# Alpha-galactosidase (Os07g0679300) in Oryza sativa

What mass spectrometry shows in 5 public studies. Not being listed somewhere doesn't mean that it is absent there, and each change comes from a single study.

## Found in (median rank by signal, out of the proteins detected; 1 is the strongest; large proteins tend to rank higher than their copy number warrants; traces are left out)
• shoot (Oryza sativa with Rhizoctonia solani) [rank 860 of 4300 (1 study)]
• shoot [rank 870 of 4300 (1 study)]
• seedling [rank 880 of 4200 (1 study)]
• leaf [rank 1200 of 7500 (3 studies, 1200 to 2800)]
• seed [rank 3900 of 6000 (1 study)]

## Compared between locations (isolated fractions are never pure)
• seed vs leaf, in Oryza sativa: 5.8× lower (n=3)